**G3BP1 (Uncharacterized protein) in Gallus gallus**

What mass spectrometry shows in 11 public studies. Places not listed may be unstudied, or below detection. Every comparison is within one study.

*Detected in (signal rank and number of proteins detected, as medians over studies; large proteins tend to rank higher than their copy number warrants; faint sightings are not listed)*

chondrogenic micromass culture — no. 160 of 5900 (1 study)
DT40 cells — no. 210 of 5100 (2 studies)
midbrain — no. 250 of 5800 (1 study)
bursa of Fabricius (Gallus gallus with Reticuloendotheliosis virus) — no. 320 of 5600 (1 study)
brain — no. 380 of 6300 (1 study)
liver — no. 600 of 3300 (2 studies, 500 to 710)
skeletal muscle — no. 400 of 1000 (1 study)
breast muscle — no. 730 of 1300 (1 study)

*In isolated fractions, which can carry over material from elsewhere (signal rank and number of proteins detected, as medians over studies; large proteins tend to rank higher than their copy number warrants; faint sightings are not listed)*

DT40 cells, chromatin — no. 1100 of 4200 (1 study)

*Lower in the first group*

day 15 vs day 1 of chondrogenic culture — chondrogenic micromass cultures from chicken embryonic limb bud chondroprogenitor cells — 1.8× (n=3)
day 6 vs day 1 of chondrogenic culture — chondrogenic micromass cultures from chicken embryonic limb bud chondroprogenitor cells — 2.2× (n=3)

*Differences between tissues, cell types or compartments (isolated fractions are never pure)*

migrasomes (collagen) vs cell body — Gallus gallus embryo cells — 1.6× lower (n=3)
migrasomes (trypsin) vs cell body — Gallus gallus embryo cells — 1.8× lower (n=2)

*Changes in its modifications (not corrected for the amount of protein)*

S141+T143+S149 phosphorylation (Q5ZMN1): diapause (cold storage at 16 °C for about a week) vs fresh — chicken embryos (blastoderm) — 1.3× higher (n=3)